== Caenorhabditis elegans mbk-1 Dual specificity tyrosine-phosphorylation-regulated kinase mbk-1 ==

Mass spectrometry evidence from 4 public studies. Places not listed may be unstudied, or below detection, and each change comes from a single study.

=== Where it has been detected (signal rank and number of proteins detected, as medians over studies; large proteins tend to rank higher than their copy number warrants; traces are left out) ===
young adult; rank 3000 of 5200 (2 studies, 2600 to 3400)
whole animal; rank 3800 of 6000 (1 study)

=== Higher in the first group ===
whole adult C. elegans worms; day 5 vs day 1 of adulthood, wild type: 3.7× (n=4)
whole adult C. elegans worms; day 15 vs day 1 of adulthood, wild type: 3.7× (n=4)